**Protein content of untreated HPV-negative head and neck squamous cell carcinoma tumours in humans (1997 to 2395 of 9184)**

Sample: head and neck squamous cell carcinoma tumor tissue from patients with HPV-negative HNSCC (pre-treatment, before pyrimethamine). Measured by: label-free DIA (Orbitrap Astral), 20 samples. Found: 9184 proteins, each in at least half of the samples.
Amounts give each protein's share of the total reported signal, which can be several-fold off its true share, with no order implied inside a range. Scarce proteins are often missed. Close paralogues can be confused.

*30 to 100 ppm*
  ABCE1
  ABCF1
  ACAA1
  ACACA
  ACAD9
  ACADM
  ACAT2
  ACIN1
  ACO1
  ACSL1
  ACSL5
  AFM
  AGK
  AHCYL1
  AIMP2
  AKR7A2
  ALDH16A1
  ALDH1A2
  ALDH3A1
  AMBP
  ANK3
  APEH
  APOBR
  APOE
  ARAP1
  ARFIP1
  ARHGAP17
  ARHGEF1
  ARHGEF18
  ARL1
  ARPIN
  ASL
  ASPH
  ATAD3A
  ATAD3B
  ATP1B1
  ATP5F1EP2
  ATP6V1H
  ATXN2L
  AUP1
  BAIAP2
  BAZ2A
  BLMH
  BLTP2
  BPGM
  CA3
  CAMK2B
  CARD16
  CARMIL1
  CASP14
  CAVIN3
  CCDC117
  CCDC22
  CCDC47
  CD2AP
  CD99
  CDC5L
  CDK12
  CEP170B
  CHCHD2
  CIRBP
  CISD2
  CLCN7
  CLDND1
  CLIC3
  CLIP1
  CNOT1
  COBLL1
  COG3
  COPS4
  COPS5
  COPS6
  COPS8
  CPA3
  CPSF6
  CRNKL1
  CRTAP
  CRYBG2
  CSPG4
  CTBP1
  CTHRC1
  CTNNBIP1
  CTSA
  CTTNBP2NL
  CZIB
  DAP
  DBT
  DDX19A
  DHX30
  DIDO1
  DLAT
  DNAJC10
  DNAJC17
  DNPEP
  DNTTIP2
  DOCK9
  DPM1
  DTX3L
  DUT
  DYNC1LI2
  ECI1
  EDF1
  EEF1E1
  EFNB1
  EGFR
  ELMOD2
  EMILIN1
  ENSA
  EPN3
  ERAP1
  ERLIN2
  EVL
  EXOC1
  EXOSC10
  F11R
  F3
  FAHD1
  FARSB
  FECH
  FEM1B
  FHL2
  FHOD1
  FIS1
  FOXJ3
  FRMD8
  FUT8
  GAA
  GAN
  GBP5
  GDI1
  GFPT1
  GHITM
  GJA1
  GORASP2
  GPD2
  GRWD1
  GSS
  GSTZ1
  GTF2F2
  GTF2I
  GTF3C5
  H6PD
  HACD2
  HACD3
  HARS2
  HBG2
  HCCS
  HM13
  HS1BP3
  HSF1
  ICAM1
  IFIT5
  IGHV1-2
  IGHV1-69
  IGHV4-28
  IGKV2-28
  IGLV1-47
  IGLV3-21
  IGLV7-46
  IL18
  ILVBL
  IMUP
  IPO4
  IPO7
  ISG20
  ITGAM
  ITPA
  ITPR2
  IVD
  IWS1
  JPT2
  KGD4
  KIF13A
  KIF1B
  KIF2C
  KLC4
  KLK8
  KRAS
  KYAT3
  KYNU
  LAMTOR3
  LAMTOR5
  LIMCH1
  LIMS2
  LPCAT2
  LPIN2
  LRP1
  LRPAP1
  LRRC40
  LSM4
  LSS
  LXN
  LYPLA2
  MAD1L1
  MAGT1
  MAN1C1
  MAN2B1
  MAP7
  MAPK10
  MAPK8IP3
  MARCKSL1
  MARS1
  MARS2
  MBOAT7
  MCM5
  MESD
  METTL26
  MIA2
  MINK1
  MKNK1
  MRPS15
  MRPS30
  MTA3
  MTDH
  MYCBP2
  MYL2
  MYO1D
  MYO3B
  NAA10
  NARS2
  NCF2
  NCKAP1
  NDRG2
  NDUFA7
  NDUFB10
  NDUFB11
  NDUFB4
  NDUFS3
  NDUFS5
  NDUFV1
  NDUFV2
  NDUFV3
  NFKB2
  NID1
  NOL6
  NOMO2
  NSF
  NUDT9
  NUP155
  NUP50
  NXF1
  OGA
  OXCT1
  P4HA1
  P4HA2
  PACC1
  PACSIN3
  PARVA
  PCNP
  PCOLCE
  PDCD10
  PDCD2L
  PDLIM4
  PECAM1
  PELP1
  PEX19
  PFDN5
  PGLYRP1
  PGM3
  PGP
  PHGDH
  PHIP
  PHLPP1
  PIGT
  PKN2
  PLCG2
  PLD1
  PLOD1
  PLSCR1
  PMVK
  PPFIA3
  PPFIBP1
  PPID
  PPME1
  PPP1R12A
  PPP1R12C
  PPP1R14B
  PPP1R18
  PPP1R21
  PPP1R7
  PPP2R2A
  PPP2R5D
  PPP3CA
  PPP6R1
  PPP6R3
  PRKACA
  PRKAR1A
  PROS1
  PRPF8
  PRPS2
  PSAT1
  PSMD5
  PSME4
  PSMF1
  PSPC1
  PTGFRN
  PTPA
  PUM1
  RAB12
  RAB18
  RAB22A
  RAB31
  RAB5B
  RABGAP1
  RAP2A
  RBBP6
  RBM25
  RCN2
  REEP4
  RER1
  RETREG3
  RHOG
  RILPL1
  RIMOC1
  RIPK1
  RNF123
  RNF31
  ROCK1
  RPA3
  RPS6KB1
  RSL1D1
  SAA4
  SAMM50
  SAR1A
  SCO2
  SEC11A
  SEC24B
  SEC24C
  SELENOT
  SEMA4D
  SEPTIN4
  SERPINA7
  SERPINB7
  SF3A2
  SF3B5
  SF3B6
  SGPL1
  SHKBP1
  SIGLEC1
  SLC16A1
  SLC16A3
  SLC25A11
  SLC25A22
  SLK
  SLTM
  SMG1
  SNCA
  SNRPB2
  SNX1
  SNX2
  SPECC1L
  SRPRA
  SRSF10
  SRSF11
  SSR3
  STIM1
  STX12
  SWAP70
  SYNGR2
  TAB1
  TACC1
  TBC1D15
  TBL1XR1
  TBRG4
  TCEA1
  TCF20
  TIGAR
  TIMM10
  TIMM13
  TIMP2
  TIPRL
  TMA7B
  TMEM126A
  TNNC1
  TNPO2
  TNPO3
  TOMM40
  TOMM70
  TOP1
  TOR1A
  TRIM16
  TST
  UBA2
  UBA6
  UBE2C
  UBE2D1
  UBQLN2
  UFL1
  UPF1
  UQCR10
  UQCRQ
  WDR11
  XRCC1
  YIPF4
  YKT6
  YRDC
  ZC3H15
  ZDHHC5
  ZNF207